Tmem74b (Transmembrane protein 74B), Mus musculus [A2AU34]

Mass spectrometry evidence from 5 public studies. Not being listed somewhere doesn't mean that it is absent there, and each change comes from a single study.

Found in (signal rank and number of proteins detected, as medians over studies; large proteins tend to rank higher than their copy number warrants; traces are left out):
* primary neurons [rank 4800 of 9200 (1 study)]
* cortical neurons [rank 4100 of 6000 (1 study)]
* brain [rank 4400 of 6900 (2 studies, 3600 to 5300)]

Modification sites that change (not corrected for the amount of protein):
* S192 phosphorylation (A2AU34): high KCl (56 mM, 5 min) vs low KCl (5.6 mM, 5 min) [cultured hippocampal neurons from mouse embryos (DIV21)]: 1.9× higher (n=4)